## Cell fusion protein cfr1 (cfr1), Schizosaccharomyces pombe [Q92357]

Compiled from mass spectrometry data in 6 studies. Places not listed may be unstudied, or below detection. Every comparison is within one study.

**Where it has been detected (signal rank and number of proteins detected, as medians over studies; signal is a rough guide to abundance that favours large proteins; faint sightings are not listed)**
cultured cells — #810 of 1800 (4 studies, 400 to 1300)

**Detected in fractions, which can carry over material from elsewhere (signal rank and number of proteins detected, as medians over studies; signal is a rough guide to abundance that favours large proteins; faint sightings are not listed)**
cultured cells, culture medium — #270 of 2800 (1 study)

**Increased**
thiamine (3 h, slp1 repression) vs no thiamine (3 h), in fission yeast p41-nmt1:slp1 cells grown in EMM: 1.6× (n=4)
thiamine (4 h, slp1 repression) vs 0 h, in fission yeast p41-nmt1:slp1 cells grown in EMM: 2× (n=4)
thiamine (5 h, slp1 repression) vs 0 h, in fission yeast p41-nmt1:slp1 cells grown in EMM: 1.9× (n=4)
thiamine (6 h, slp1 repression) vs 0 h, in fission yeast p41-nmt1:slp1 cells grown in EMM: 2× (n=4)
phosphate-free medium for 8 h vs before starvation, in Schizosaccharomyces pombe whole-cell lysates: 1.3×
phosphate-free medium for 12 h vs before starvation, in Schizosaccharomyces pombe whole-cell lysates: 1.4×
phosphate-free medium for 24 h vs before starvation, in Schizosaccharomyces pombe whole-cell lysates: 1.4×